Title: Oryza sativa Os09g0482200 protein (Os09g0482200)

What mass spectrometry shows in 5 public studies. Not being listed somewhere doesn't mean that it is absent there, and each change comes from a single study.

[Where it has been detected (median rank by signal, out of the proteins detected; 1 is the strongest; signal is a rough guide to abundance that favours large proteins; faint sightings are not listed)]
leaf (Oryza sativa with Schizotetranychus oryzae): #320 of 510 (1 study)
shoot: #2000 of 4300 (1 study)
leaf: #2900 of 7500 (3 studies, 1700 to 4800)
shoot (Oryza sativa with Rhizoctonia solani): #2300 of 4300 (1 study)

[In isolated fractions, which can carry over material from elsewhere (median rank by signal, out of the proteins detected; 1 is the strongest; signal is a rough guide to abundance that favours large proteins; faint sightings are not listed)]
shoot, extracellular vesicles: #430 of 3900 (1 study)
shoot, extracellular vesicles (Oryza sativa with Rhizoctonia solani): #530 of 3300 (1 study)

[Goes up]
leaves of greenhouse-grown Oryza sativa cv. Nipponbare plants | Schizotetranychus oryzae infestation vs control | 3x (n=3)